# Macaca fascicularis SERPINA3 – SERPIN domain-containing protein

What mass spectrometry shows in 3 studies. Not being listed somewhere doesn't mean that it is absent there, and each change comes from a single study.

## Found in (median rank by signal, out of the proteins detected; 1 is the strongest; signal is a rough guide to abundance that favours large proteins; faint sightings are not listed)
spinal cord [no. 340 of 5200 (1 study)]
liver [no. 1200 of 4300 (1 study)]
sperm [no. 920 of 1500 (1 study)]
cerebral cortex [no. 2800 of 5300 (1 study)]